Saccharomyces cerevisiae UTP8 (U3 small nucleolar RNA-associated protein 8)

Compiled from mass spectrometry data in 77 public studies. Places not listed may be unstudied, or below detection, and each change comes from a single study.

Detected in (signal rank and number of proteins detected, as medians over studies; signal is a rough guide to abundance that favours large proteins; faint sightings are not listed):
- cultured cells [rank 1200 of 3300 (63 studies, middle half 970 to 1500)]

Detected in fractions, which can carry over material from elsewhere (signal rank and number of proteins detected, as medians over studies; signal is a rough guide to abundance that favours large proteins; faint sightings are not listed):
- cultured cells, chromatin [rank 180 of 4300 (2 studies, 180 to 190)]
- cultured cells, pellet fraction (high molecular weight complexes) [rank 120 of 830 (1 study)]
- cultured cells, ribosomes [rank 260 of 1900 (1 study)]
- cultured cells, 24,000 g pellet [rank 370 of 3400 (1 study)]
- cultured cells, 78,000 g pellet [rank 400 of 2800 (1 study)]
- cultured cells, 12,000 g pellet [rank 480 of 3600 (1 study)]
- cultured cells, insoluble fraction [rank 560 of 3000 (2 studies, 440 to 670)]
- cultured cells, nucleus [rank 680 of 3400 (2 studies, 510 to 840)]
- cultured cells, 6,000 g pellet [rank 770 of 4000 (1 study)]
- cultured cells, crude membranes [rank 760 of 3500 (1 study)]
- cultured cells, mitochondria [rank 910 of 3500 (2 studies, 670 to 1200)]
- cultured cells, 1,000 g pellet [rank 1100 of 3900 (1 study)]

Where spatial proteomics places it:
- nucleus [yeast cells]

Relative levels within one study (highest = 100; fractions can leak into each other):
- fractions of cultured cells: crude membranes 100, ER membranes, Rtn1 immunoisolation 81, whole 68, carbonate-washed membranes 31
- fractions of cultured cells: 24,000 g pellet 100, 12,000 g pellet 83, 78,000 g pellet 74, 6,000 g pellet 61, down to cytosol 13

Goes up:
- Saccharomyces cerevisiae cells | 2 h recovery vs YPE growth, wild type | 2x (n=3)

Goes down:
- wild-type Saccharomyces cerevisiae cells grown in SCD medium | tunicamycin (4 h) vs untreated | 2x (n=4)
- wild-type Saccharomyces cerevisiae cells grown in SCD medium | tunicamycin (4 h) vs untreated, in rpn4 deletion cells | 1.8x (n=4)
- soluble fraction of Saccharomyces cerevisiae cultures | 46 °C for 10 min vs 25 °C | 5.4x (n=3)
- Saccharomyces cerevisiae chemostat cultures at dilution rate 0.2 per hour | nitrogen limitation (C/N 30) vs carbon limitation | 1.4x (n=2)
- Saccharomyces cerevisiae chemostat cultures at dilution rate 0.2 per hour | nitrogen limitation (C/N 50) vs carbon limitation | 1.6x (n=2)
- Saccharomyces cerevisiae chemostat cultures at dilution rate 0.2 per hour | nitrogen limitation (C/N 115) vs carbon limitation | 1.9x (n=2)
- Saccharomyces cerevisiae cells in culture, treated with bortezomib | heat stress 37 °C for 30 min vs 25 °C, both with bortezomib | 1.7x (n=3)
- chromatin fraction of alpha-factor G1-arrested Saccharomyces cerevisiae cells | Zeocin vs untreated, in wild-type cells | 2.2x (n=3)
- Saccharomyces cerevisiae cells | 42 °C for 60 min vs 25 °C, Hsf1-depleted Msn2/4-deleted cells | 1.7x (n=3)
- Saccharomyces cerevisiae cells | 37 °C for 60 min vs 25 °C, Hsf1-depleted Msn2/4-deleted cells | 1.6x (n=3)
- clarified lysate of Saccharomyces cerevisiae BY4742 cells from log-phase culture | desiccated and rehydrated soluble fraction vs total lysate | 2.1x (n=3)
- whole-cell homogenate of Saccharomyces cerevisiae (strain SSY122) cells grown in SCD medium | 8 mM DTT (2 h) vs untreated | 1.5x (n=3)

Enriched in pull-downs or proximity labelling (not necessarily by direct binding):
- anti-GFP pull-downs from rapamycin-treated Saccharomyces cerevisiae cells | eGFP-Atg8 pull-down (wild-type Ede1) vs untagged control | 4.2x (n=4)
- anti-GFP pull-downs from rapamycin-treated Saccharomyces cerevisiae cells | eGFP-Atg8 pull-down (Ede1 AIM mutant) vs untagged control | 6.5x (n=4)
- TAP-tag purifications from Saccharomyces cerevisiae cells vs total protein extract of Saccharomyces cerevisiae cells | Dhh1-TAP pull-down vs total extract | 11x (n=3)
- TAP-tag purifications from Saccharomyces cerevisiae cells vs total protein extract of Saccharomyces cerevisiae cells | Pab1-TAP pull-down vs total extract | 13x (n=3)
- GFP-Trap pull-downs from baker's yeast cells | Pwp2-GFP pull-down vs GFP alone, both with empty vector | quantified only in Pwp2 ev (n=4)
- GFP-Trap pull-downs from baker's yeast cells | Pwp2-GFP pull-down vs GFP alone, both with b2-DHFR clogger induced | quantified only in Pwp2 clogger (n=4)
- GFP-Trap pull-downs from baker's yeast cells | Utp18-GFP pull-down vs GFP alone, both with empty vector | quantified only in Utp18 ev (n=4)
- GFP-Trap pull-downs from baker's yeast cells | Utp18-GFP pull-down vs GFP alone, both with b2-DHFR clogger induced | quantified only in Utp18 clogger (n=4)

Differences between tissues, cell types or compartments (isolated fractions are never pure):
- high-speed sedimentation fractions of cross-linked lysate of Saccharomyces cerevisiae cells expressing Myc-tagged Tpk3 | pellet vs supernatant fraction, unstressed | 22x higher (n=3)

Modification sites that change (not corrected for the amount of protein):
- S148 phosphorylation (P53276): Saccharomyces cerevisiae cells grown in SD medium | 8 days of starvation vs exponential growth, both untreated | quantified only in exponential untreated (n=3)
- S148 phosphorylation (P53276): Saccharomyces cerevisiae cells grown in SD medium | heat shock vs exponential growth, both untreated | 2x lower (n=3)
- S148 phosphorylation (P53276): Saccharomyces cerevisiae BY4741 cells | starvation vs exponential growth | quantified only in Exponential (n=2)
- S150 phosphorylation (P53276): Saccharomyces cerevisiae BY4741 cells | starvation vs exponential growth | 4.2x lower (n=2)
- T95 phosphorylation (P53276): Saccharomyces cerevisiae cells grown in SD medium | heat shock vs exponential growth, both untreated | 2.4x higher (n=3)